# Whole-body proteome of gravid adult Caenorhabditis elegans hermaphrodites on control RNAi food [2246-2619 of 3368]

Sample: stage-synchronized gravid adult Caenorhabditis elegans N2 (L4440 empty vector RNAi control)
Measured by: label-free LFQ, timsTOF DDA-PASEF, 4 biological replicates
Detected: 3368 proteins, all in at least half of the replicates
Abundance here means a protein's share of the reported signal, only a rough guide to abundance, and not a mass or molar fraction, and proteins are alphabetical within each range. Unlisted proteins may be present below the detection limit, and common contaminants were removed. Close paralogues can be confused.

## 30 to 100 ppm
acox-3 (Acyl-coenzyme A oxidase acox-3) [Q20992]
add (adenosine deaminase) [ACT39256]
aidB (isovaleryl CoA dehydrogenase) [ACT41688]
akt-1 (Serine/threonine-protein kinase akt-1) [Q17941]
arcB (hybrid sensory histidine kinase in two-component regulatory system) [ACT40724]
argE (acetylornithine deacetylase) [ACT41479]
argS (arginyl-tRNA synthetase) [ACT39508]
arl-1 (ADP-ribosylation factor-like protein 1) [Q20758]
atg-16.1 (Autophagic-related protein 16.1) [Q19124]
atpH (F0F1 ATP synthase subunit delta) [ACT41259]
B0001.4 (Probable uridine-cytidine kinase) [Q17413]
B0024.11 (Putative pseudouridine synthase B0024.11) [Q17426]
B0280.9 (U3 small nucleolar RNA-associated protein 18 homolog) [P42000]
B0464.6 (Uncharacterized protein B0464.6) [Q03564]
baf-1 (Barrier-to-autointegration factor 1) [Q03565]
bicd-1 (Protein bicaudal D homolog) [V6CJ04]
brap-2 (BRCA1-associated protein homolog 2) [Q95QN6]
btuB (vitamin B12/cobalamin outer membrane transporter) [ACT41488]
C27F2.10 (PCI domain-containing protein 2 homolog) [Q95QU0]
carA (carbamoyl-phosphate synthase small subunit) [ACT37730]
ced-2 (Cell death abnormality protein 2) [Q9NHC3]
cht-3 (Chitinase-like protein C25A8.4) [Q18143]
cls-2 (Protein CLASP-2) [P32744]
cmtr-1 (Cap-specific mRNA (nucleoside-2'-O-)-methyltransferase 1) [Q9NAA5]
coa-7 (Cytochrome c oxidase assembly factor 7 homolog) [Q23450]
codA (cytosine deaminase) [ACT37982]
coq-6 (Ubiquinone biosynthesis monooxygenase COQ6, mitochondrial) [O01884]
cor-1 (Coronin-like protein cor-1) [Q21624]
cpxA (two-component sensor protein) [ACT41434]
csn-5 (COP9 signalosome complex subunit 5) [P91001]
csn-6 (COP9 signalosome complex subunit 6) [Q95PZ0]
ctc-1 (Cytochrome c oxidase subunit 1) [P24893]
ctl-1 (Catalase-2) [O61235]
cul-3 (Cullin-3) [Q17391]
cup-2 (Derlin-1) [Q93561]
cyoA (cytochrome o ubiquinol oxidase subunit II) [ACT38073]
cysS (cysteinyl-tRNA synthetase) [ACT38166]
dct-6 (Protein dct-6) [Q09313]
dhp-2 (Dihydropyrimidinase 2) [Q18677]
dig-1 (Mesocentin) [Q09165]
dis-3 (Probable exosome complex exonuclease RRP44) [Q17632]
dnj-1 (DnaJ homolog subfamily B member 1) [Q17438]
dnj-10 (DnaJ homolog dnj-10) [Q8TA83]
dnj-2 (DnaJ homolog dnj-2) [Q17433]
dos (cAMP phosphodiesterase, heme-regulated) [ACT39119]
dpy-23 (AP-2 complex subunit mu) [P35603]
EEED8.3 (Uncharacterized protein EEED8.3) [Q09294]
egg-1 (LDL receptor repeat-containing protein egg-1) [Q09967]
eif-3.K (Eukaryotic translation initiation factor 3 subunit K) [Q9XUP3]
elo-5 (Long chain fatty acid elongase 5) [Q20300]
emrA (multidrug efflux system) [ACT40193]
erfK (conserved hypothetical protein with NAD(P)-binding Rossmann-fold d) [ACT39559]
erl-1 (Erlin) [A3QMC6]
exc-4 (Chloride intracellular channel exc-4) [Q8WQA4]
exos-4.1 (Putative exosome complex component RRP41) [Q17533]
F36G3.2 (Uncharacterized protein F36G3.2) [Q09318]
F37H8.5 (GILT-like protein F37H8.5) [O17861]
F45G2.8 (Mitochondrial import inner membrane translocase subunit tim-16) [O62250]
F58H1.3 (Enolase-phosphatase E1) [Q21012]
famh-136 (FAM161 homolog famh-136) [P30629]
fcp-1 (RNA polymerase II subunit A C-terminal domain phosphatase) [Q95QG8]
fecB (iron-dicitrate transporter subunit) [ACT41785]
fepA (iron-enterobactin outer membrane transporter) [ACT38236]
fgt-1 (Facilitated glucose transporter protein 1) [O44827]
fmt (methionyl-tRNA formyltransferase) [ACT40787]
frmA (alcohol dehydrogenase class III/glutathione-dependent formaldehyde d) [ACT38001]
gatY (D-tagatose 1,6-bisphosphate aldolase 2, catalytic subunit) [ACT39681]
gbf-1 (Golgi-specific brefeldin A-resistance guanine nucleotide exchange factor 1 homolog) [G5EGS5]
gck-3 (Germinal center kinase 3) [G5EEN4]
glgA (glycogen synthase) [ACT40928]
glnQ (glutamine ABC transporter ATP-binding protein) [ACT38458]
gly-8 (Probable N-acetylgalactosaminyltransferase 8) [O45293]
gshB (glutathione synthetase) [ACT40429]
gstk-1 (Glutathione S-transferase kappa 1) [Q09652]
hda-1 (Histone deacetylase 1) [O17695]
hemL (glutamate-1-semialdehyde aminotransferase) [ACT37846]
hemY (predicted protoheme IX synthesis protein) [ACT41315]
hepA (ATP-dependent helicase HepA) [ACT37754]
hex-1 (Beta-hexosaminidase A) [Q22492]
hmgs-1 (Hydroxymethylglutaryl-CoA synthase) [P54871]
hpo-40 (Hypersensitive to pore-forming toxin protein 40) [Q23647]
ibpA (heat shock chaperone) [ACT41210]
ifp-1 (Intermediate filament protein ifp-1) [Q09501]
inx-14 (Innexin-14) [O62136]
ipgm-1 (2,3-bisphosphoglycerate-independent phosphoglycerate mutase) [G5EFZ1]
katG (catalase/hydroperoxidase HPI(I)) [ACT41465]
kdsB (3-deoxy-manno-octulosonate cytidylyltransferase) [ACT38604]
kin-10 (Casein kinase II subunit beta) [P28548]
klc-2 (Kinesin light chain) [P46822]
klp-12 (Kinesin-like protein klp-12) [G5EGS3]
lbp-4 (Fatty acid-binding protein homolog 4) [Q23092]
let-418 (Protein let-418) [G5EBZ4]
lolB (outer membrane lipoprotein LolB precursor) [ACT38863]
lys-7 (Lysozyme-like protein 7) [O16202]
menG (ribonuclease activity regulator protein RraA) [ACT41451]
metl-1 (tRNA (guanine-N(7)-)-methyltransferase) [Q23126]
mics-1 (Mitochondrial scaffolding protein 1) [Q22638]
mix-1 (Mitotic chromosome and X-chromosome-associated protein mix-1) [Q09591]
mogs-1 (Mannosyl-oligosaccharide glucosidase) [Q19426]
mppb-1 (Mitochondrial-processing peptidase subunit beta) [Q23295]
mpst-1 (Putative thiosulfate sulfurtransferase mpst-1) [O17730]
mrp-7 (Multidrug resistance protein mrp-7) [Q9U2G5]
mrpl-24 (Large ribosomal subunit protein uL24m) [P91353]
mrpl-45 (Large ribosomal subunit protein mL45) [Q95Y71]
mrps-10 (Small ribosomal subunit protein uS10m) [Q9XWV5]
mrps-15 (Small ribosomal subunit protein uS15m) [Q9NAP9]
mrps-31 (Small ribosomal subunit protein mS31) [Q09261]
murC (UDP-N-acetylmuramate-L-alanine ligase) [ACT37785]
nagD (UMP phosphatase) [ACT38315]
ndx-4 (Bis(5'-nucleosyl)-tetraphosphatase [asymmetrical]) [Q9U2M7]
nhx-2 (Na(+)/H(+) exchanger protein 2) [Q8T5S1]
nlpB (lipoprotein) [ACT40024]
nlpI (hypothetical protein) [ACT40679]
npp-15 (Nuclear pore complex protein 15) [P34343]
npp-19 (Nucleoporin NUP35) [Q09601]
nprt-1 (Nicotinate phosphoribosyltransferase) [Q95XX1]
nuoF (NADH:ubiquinone oxidoreductase, chain F) [ACT39865]
nuoI (NADH dehydrogenase subunit I) [ACT39862]
odr-4 (Odorant response abnormal protein 4) [Q8I7F8]
ost-1 (SPARC) [P34714]
par-1 (Serine/threonine-protein kinase par-1) [Q9TW45]
pdhk-2 (Probable [pyruvate dehydrogenase (acetyl-transferring)] kinase, mitochondrial) [Q02332]
pepA (leucyl aminopeptidase) [ACT41759]
pfd-2 (Prefoldin subunit 2) [Q9N5M2]
pfd-5 (Probable prefoldin subunit 5) [Q21993]
pfd-6 (Probable prefoldin subunit 6) [P52554]
pph-5 (Serine/threonine-protein phosphatase 5) [Q9NES8]
ppx (exopolyphosphatase) [ACT40048]
prfB (peptide chain release factor 2) [ACT40375]
proA (gamma-glutamyl phosphate reductase) [ACT37931]
proQ (putative solute/DNA competence effector) [ACT39463]
ptc-1 (Protein patched homolog 1) [Q09614]
ptrB (protease II) [ACT39477]
purB (adenylosuccinate lyase) [ACT38810]
putA (fused DNA-binding transcriptional regulator/proline dehydrogenase/) [ACT38699]
rab-6.2 (Ras-related protein rab-6.2) [Q22782]
ran-4 (Probable nuclear transport factor 2) [Q21735]
rluD (23S rRNA pseudouridine synthase) [ACT40137]
rplT (50S ribosomal protein L20) [ACT39348]
rpoa-2 (DNA-directed RNA polymerase I subunit RPA2 homolog) [Q27493]
rpoN (DNA-directed RNA polymerase subunit N) [ACT40716]
rrp-8 (Ribosomal RNA-processing protein 8) [O44410]
rrsr-1 (Ribosome biogenesis regulatory protein homolog) [Q9XVT0]
rsuA (16S rRNA pseudouridylate 516 synthase) [ACT39770]
saps-1 (Serine/threonine-protein phosphatase 6 regulatory subunit) [B2D6K9]
sec-16A.1 (Protein transport protein sec-16A.1) [P34643]
sec-6 (Exocyst complex component 3) [Q19262]
secF (protein export protein SecF) [ACT38047]
simr-1 (Protein simr-1) [O01477]
smc-4 (Structural maintenance of chromosomes protein 4) [Q20060]
smg-2 (Regulator of nonsense transcripts 1) [O76512]
smu-1 (Smu-1 suppressor of mec-8 and unc-52 protein) [G5EEG7]
snf-3 (Sodium- and chloride-dependent betaine transporter) [G5EBN9]
spk-1 (Serine/threonine-protein kinase spk-1) [Q03563]
sptl-2 (Serine palmitoyltransferase 2) [Q20375]
sto-1 (Stomatin-1) [Q19200]
strl-1 (Steroidogenic acute regulatory-like protein 1) [O17883]
T19C3.4 (Uncharacterized protein T19C3.4) [Q10010]
T23D8.3 (Protein LTV1 homolog) [O02327]
T27F2.1 (Uncharacterized protein T27F2.1) [Q22836]
tag-225 (Putative metalloproteinase inhibitor tag-225) [Q21265]
tag-335 (Mannose-1-phosphate guanylyltransferase catalytic subunit beta) [A3QMC8]
tbcb-1 (Tubulin-specific chaperone B) [Q20728]
tbg-1 (Tubulin gamma chain) [P34475]
tldD (predicted peptidase) [ACT40753]
tni-3 (Troponin I 3) [Q9XUN9]
tps-1 (Alpha,alpha-trehalose-phosphate synthase [UDP-forming] 1) [Q7YZT6]
tric-1B.1 (Trimeric intracellular cation channel type 1B.1) [Q9NA75]
trpB (tryptophan synthase subunit beta) [ACT38912]
trxB (thioredoxin reductase, FAD/NAD(P)-binding) [ACT38574]
tyrS (tyrosyl-tRNA synthetase) [ACT39271]
ubc-12 (NEDD8-conjugating enzyme ubc-12) [Q9XVK5]
ubiF (2-octaprenyl-3-methyl-6-methoxy-1,4-benzoquinol hydroxylase) [ACT38313]
ula-1 (NEDD8-activating enzyme E1 regulatory subunit) [Q18217]
usg (hypothetical protein) [ACT39900]
uxaC (glucuronate isomerase) [ACT40610]
vha-4 (V-type proton ATPase 21 kDa proteolipid subunit c'') [G5EDB8]
WBGene00000121 [F23B2.6]
WBGene00000175 [M02F4.8]
WBGene00000228 [W04D2.1a]
WBGene00000273 [Y79H2A.1c]
WBGene00000376 [ZC518.3b]
WBGene00000391 (Cytidine deaminase) [C47D2.2]
WBGene00000515 [T27A10.3b]
WBGene00000773 [F28C6.3]
WBGene00000891 [Y87G2A.6]
WBGene00000933 [C14A4.2]
WBGene00001025 [C55B6.2]
WBGene00001056 (Dipeptidyl pept) [K02F2.1b]
WBGene00001428 (Peptidylprolyl isomerase) [C05C8.3]
WBGene00001566 [C28C12.9]
WBGene00001572 [M03A8.4]
WBGene00001812 [F43E2.4]
WBGene00001816 [Y48G8AL.11a]
WBGene00001863 [F15G9.4a]
WBGene00002037 [F46C3.3c]
WBGene00002071 [T04G9.3]
WBGene00002076 [R06A4.4c]
WBGene00003062 [K09H9.6]
WBGene00003153 (Calcium-transporting ATPase) [Y67D8C.10a]
WBGene00003589 (Annexin) [T07C4.9b]
WBGene00003785 [Y53C12B.3a]
WBGene00003786 [VC5.3a]
WBGene00003790 [Y54E5A.4]
WBGene00003941 [Y71H2AL.1]
WBGene00003981 [F18G5.2]
WBGene00004059 [C44B7.9]
WBGene00004088 [Y48G9A.8]
WBGene00004101 [C07G1.5]
WBGene00004306 [R12C12.2]
WBGene00004411 (DNA-directed RNA polymerase subunit) [C42D4.8]
WBGene00004855 [R31.1d]
WBGene00005662 [W03B1.4a]
WBGene00006405 [Y116A8C.36b]
WBGene00006780 [B0350.2f]
WBGene00006781 [F30H5.1]
WBGene00006942 [F41D9.3b]
WBGene00007001 [C43E11.4]
WBGene00007070 (UDP-glucuronosyltransferase) [AC3.2]
WBGene00007234 [C01G10.7]
WBGene00007394 [C06H5.6a]
WBGene00007698 (Glutamine-dependent NAD(+) synthetase) [C24F3.4a]
WBGene00007824 [C30H6.7a]
WBGene00007917 [C34C6.4]
WBGene00007934 [C34E7.4]
WBGene00008110 [C46C2.2]
WBGene00008238 [C50F4.16]
WBGene00008254 [C51E3.9a]
WBGene00008344 [C56A3.5]
WBGene00008390 [D1086.3]
WBGene00008393 [D1086.6]
WBGene00008422 [D2045.2]
WBGene00008586 [F08G12.2]
WBGene00008688 [F11A10.7]
WBGene00008749 [F13E6.5]
WBGene00009057 [F22E10.5b]
WBGene00009081 [F23B12.4a]
WBGene00009098 [F25B3.1]
WBGene00009215 [F28D1.5]
WBGene00009264 [F30A10.6]
WBGene00009276 [F30F8.9b]
WBGene00009645 [F42G10.1]
WBGene00009654 [F43D9.3b]
WBGene00009878 [F49C12.9]
WBGene00009977 [F53C11.8]
WBGene00010425 [H37A05.1]
WBGene00010500 [K02B12.7]
WBGene00010620 [K07A12.1]
WBGene00010631 [K07C5.8]
WBGene00010645 [K07G5.6]
WBGene00010844 [M03C11.7]
WBGene00010847 [M04B2.4]
WBGene00010993 [R03E1.2]
WBGene00011043 [R05H10.2]
WBGene00011239 [R11A8.5]
WBGene00011282 [R74.8b]
WBGene00011306 [R186.3]
WBGene00011393 [T03D8.6a]
WBGene00011694 [T10G3.3]
WBGene00011730 [T12D8.2]
WBGene00011739 [T12G3.4]
WBGene00011756 [T13H5.2b]
WBGene00011800 [T16G1.6]
WBGene00012020 [T25E12.5]
WBGene00012144 [T28H10.3]
WBGene00012185 [W01F3.2]
WBGene00012253 [W04E12.8]
WBGene00012530 [Y32F6A.5b]
WBGene00012804 [Y43F4B.7]
WBGene00012875 [Y45F10B.13a]
WBGene00012999 (DNA-directed RNA polymerase subunit) [Y48E1A.1a]
WBGene00013083 [Y51A2D.18]
WBGene00013214 [Y54G11A.3]
WBGene00013266 [Y57A10A.26]
WBGene00013267 [Y57A10A.27]
WBGene00013343 [Y59A8B.6]
WBGene00013361 [Y60A3A.13a]
WBGene00013633 [Y105C5A.8a]
WBGene00013667 [Y105E8A.2]
WBGene00013805 (Carbonic anhydrase) [Y116A8C.28c]
WBGene00014109 [ZK856.8]
WBGene00014119 (Transmembrane 9 superfamily member) [ZK858.6b]
WBGene00014226 [ZK1098.11]
WBGene00015025 [B0205.11]
WBGene00015043 (Cytochrome P450 family) [B0213.14]
WBGene00015075 [B0238.11]
WBGene00015143 [B0336.3d]
WBGene00015400 (Cytochrome P450 family) [C03G6.15]
WBGene00015469 [C05D2.8]
WBGene00015660 (Probable cation-transporting ATPase C09H5.2) [C09H5.2a]
WBGene00015803 [C15H9.9]
WBGene00015916 [C17G10.2]
WBGene00015938 [C17H12.13b]
WBGene00016073 [C24H12.4b]
WBGene00016116 [C25H3.7a]
WBGene00016123 [C25H3.14]
WBGene00016190 [C28G1.5b]
WBGene00016412 [C34E10.11]
WBGene00016601 [C43E11.1]
WBGene00016642 [C44C1.2]
WBGene00016750 [C48E7.2]
WBGene00016961 [C56C10.3]
WBGene00017162 [F01F1.7]
WBGene00017282 [F09E5.2]
WBGene00017285 [F09E5.7]
WBGene00017498 [F15E11.12a]
WBGene00017657 [F21C10.7]
WBGene00017855 [F27C1.6]
WBGene00017909 [F28H1.4a]
WBGene00017968 [F32A5.2b]
WBGene00018350 [F42C5.10]
WBGene00018656 [F49H12.5]
WBGene00018925 [F56A11.5a]
WBGene00019068 [F58H7.2]
WBGene00019157 [H05C05.1c]
WBGene00019199 [H14E04.2a]
WBGene00019275 [H43I07.2]
WBGene00019565 (Cytochrome P450 family) [K09D9.2]
WBGene00019716 [M01G5.3]
WBGene00019914 [R06B10.3]
WBGene00019965 (Non-lysosomal glucosylceramidase) [R08F11.1a]
WBGene00020190 [T03F1.8b]
WBGene00020246 (Clathrin light chain) [T05B11.3]
WBGene00020422 [T10F2.2]
WBGene00020436 [T12A2.1]
WBGene00020516 [T15B7.1]
WBGene00020710 [T23B3.2]
WBGene00020842 (Molybdopterin synthase catalytic subunit) [T27A3.6]
WBGene00020868 [T27F7.3]
WBGene00021548 (Thioredoxin) [Y44E3A.3]
WBGene00021613 [Y47A7.1]
WBGene00021685 [Y48G8AL.1a]
WBGene00021813 [Y53G8AR.6]
WBGene00022027 [Y65B4A.3]
WBGene00022427 [Y104H12D.3a]
WBGene00022458 [Y110A7A.8]
WBGene00022463 (Elongator complex protein 1) [Y110A7A.16]
WBGene00022742 [ZK430.7]
WBGene00023422 [F43C1.6]
WBGene00044063 [ZK430.2]
WBGene00044296 [F10C1.9a]
WBGene00044344 [Y46H3A.7a]
WBGene00185014 [F17C8.9]
wdfy-2 (WD repeat and FYVE domain-containing protein 2) [Q18964]
wecE (TDP-4-oxo-6-deoxy-D-glucose transaminase) [ACT41307]
wwp-1 (E3 ubiquitin-protein ligase wwp-1) [Q9N2Z7]
Y37D8A.2 (Putative phospholipase B-like 1) [Q9XWV2]
Y54E10A.11 (E3 ubiquitin-protein ligase listerin) [Q65XX2]
ybdQ (universal stress protein UP12) [ACT38261]
ybeX (predicteed ion transport) [ACT38309]
ycfP (hypothetical protein) [ACT38786]
ydbK (fused predicted pyruvate-flavodoxin oxidoreductase: conserved hypo) [ACT39023]
ydcJ (hypothetical protein) [ACT39054]
ydeJ (competence damage-inducible protein A) [ACT39163]
yegP (hypothetical protein) [ACT39643]
yejK (nucleoid-associated protein NdpA) [ACT39773]
yfaY (competence damage-inducible protein A) [ACT39832]
yfhM (hypothetical protein) [ACT40066]
ygdH (hypothetical protein) [ACT40293]
yggB (mechanosensitive channel) [ACT40407]
yhbJ (hypothetical protein) [ACT40719]
yhbN (predicted transporter subunit: periplasmic-binding component of ABC) [ACT40714]
yhbS (predicted acyltransferase with acyl-CoA N-acyltransferase domain) [ACT40672]
yhbZ (GTPase involved in cell partioning and DNA repair) [ACT40697]
yhdE (Maf-like protein) [ACT40756]
yidC (inner membrane protein translocase component YidC) [ACT41229]
yieF (chromate reductase, Class I, flavoprotein) [ACT41237]
yjgP (conserved inner membrane protein) [ACT41760]
ymel-1 (ATP-dependent zinc metalloprotease YME1 homolog) [P54813]
ypfJ (hypothetical protein) [ACT40022]
yraM (hypothetical protein) [ACT40663]
yrbC (predicted ABC-type organic solvent transporter) [ACT40706]
ytfJ (predicted transcriptional regulator) [ACT41721]
zyx-1 (Zyxin) [Q9U3F4]